== Sep15 – 15 kDa selenoprotein, Mus musculus [A0A0R4J0K1] ==

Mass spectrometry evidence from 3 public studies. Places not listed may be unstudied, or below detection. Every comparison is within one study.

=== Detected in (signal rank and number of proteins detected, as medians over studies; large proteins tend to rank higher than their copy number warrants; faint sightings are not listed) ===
  tendon — no. 1500 of 2300 (1 study)
  cortical astrocytes — no. 3500 of 6500 (1 study)
  NSC-34 cells — no. 4200 of 6300 (1 study)

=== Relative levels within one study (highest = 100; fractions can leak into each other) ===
  liver 100, kidney 44, brain 31

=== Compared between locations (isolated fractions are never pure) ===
  Mus musculus; liver vs brain: 3.2x higher (n=2)